== Oxidoreductase/iron-sulfur cluster-binding protein (VC_A0985) in Vibrio cholerae ==

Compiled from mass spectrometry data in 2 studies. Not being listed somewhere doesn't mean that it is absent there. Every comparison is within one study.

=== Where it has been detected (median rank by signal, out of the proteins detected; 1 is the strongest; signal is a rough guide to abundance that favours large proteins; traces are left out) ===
- cultured cells: #440 of 2200 (1 study)

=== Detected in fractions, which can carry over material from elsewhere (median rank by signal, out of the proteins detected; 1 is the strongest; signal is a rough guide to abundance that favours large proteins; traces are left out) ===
- cultured cells, membranes: #230 of 1700 (1 study)

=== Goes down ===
- rpoN knockout vs wild type, in Vibrio cholerae cells: 1.3× (n=4)
- rpoN knockout vs parent strain, in Vibrio cholerae N16961 cells: 1.3× (n=4)